## Cysteine-rich repeat secretory protein 55 (CRRSP55), Arabidopsis thaliana [Q9LV60]

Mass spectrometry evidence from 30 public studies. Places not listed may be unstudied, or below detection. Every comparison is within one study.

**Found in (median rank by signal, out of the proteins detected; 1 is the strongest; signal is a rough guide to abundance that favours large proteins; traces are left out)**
leaf — no. 1400 of 3100 (5 studies, 660 to 1800)
whole plant — no. 2000 of 5600 (4 studies, 1500 to 3900)
root — no. 2600 of 6600 (3 studies, 1200 to 4100)
shoot — no. 2600 of 6100 (2 studies, 2500 to 2600)
seedling (Arabidopsis thaliana with Actinacidiphila bryophytorum) — no. 1600 of 2400 (1 study)
seedling — no. 2600 of 4900 (7 studies, 1700 to 3300)
rosette — no. 2700 of 4600 (2 studies, 2600 to 2800)

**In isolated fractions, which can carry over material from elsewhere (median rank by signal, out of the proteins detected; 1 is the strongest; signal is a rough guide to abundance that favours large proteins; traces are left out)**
leaf apoplast, apoplastic fluid (Arabidopsis thaliana with Albugo laibachii) — no. 36 of 2000 (1 study)
leaf apoplast, apoplastic fluid (Arabidopsis thaliana with Albugo candida) — no. 59 of 2000 (1 study)
leaf apoplast, apoplastic fluid — no. 82 of 1400 (2 studies, 68 to 96)
rosette, apoplast — no. 89 of 820 (1 study)
leaf, apoplastic fluid — no. 290 of 1300 (1 study)

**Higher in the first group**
iron deficiency vs control, in rosette leaves of hydroponically grown Arabidopsis thaliana Col-0 plants: 1.7x (n=4)
pNHP1 line vs wild type, in leaves of 28-day-old Arabidopsis thaliana plants: 2.9x (n=3)
pNHP2 line vs wild type, in leaves of 28-day-old Arabidopsis thaliana plants: 3.2x (n=3)
150 mM NaCl (24 h) vs control medium, in roots of 21-day-old Arabidopsis thaliana Col-0 seedlings: 2.3x (n=3)
cold acclimation vs non-acclimated, in apoplastic cell wall-associated proteins extracted with CaCl2 from rosettes of Arabidopsis thaliana accession Col-0: 2.1x (n=4)
gun1-101 clpc1 double mutant (20 days) vs wild type (11 days), in seedlings of Arabidopsis thaliana Col-0: 3.3x (n=3)
snap33-1 mutant vs wild type, in 12-day-old Arabidopsis thaliana seedlings: 3.3x (n=3)
var1-1 mutant vs wild type, under cold stress at 12 °C, in whole Arabidopsis thaliana plants: 2.6x (n=3)

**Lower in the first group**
carbon starvation vs control with carbon, in atg5 knockout, in Arabidopsis thaliana plants: 2.2x (n=4)
nitrogen starvation vs control with nitrogen, in atg5 knockout, in Arabidopsis thaliana plants: 1.9x (n=4)
carbon starvation vs control with carbon, in atg7 knockout, in Arabidopsis thaliana plants: quantified only in atg7 control (n=4)
carbon starvation vs control with carbon, in atg8 nine-gene mutant, in Arabidopsis thaliana plants: quantified only in atg8 control (n=4)

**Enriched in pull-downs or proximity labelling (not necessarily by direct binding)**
M1-linked tetraubiquitin pull-down vs monoubiquitin, in pull-downs from leaves of four-week-old Arabidopsis thaliana plants 24 h after inoculation with Pseudomonas syringae pv. maculicola ES4326: 2.4x (n=3)
AtGRP7 RNA bait pull-down vs empty beads, in AtGRP7 RNA-bait pull-downs from nuclear protein extract of Arabidopsis thaliana seedlings vs empty-bead pull-downs from nuclear protein extract of Arabidopsis thaliana seedlings: 2.1x (n=4)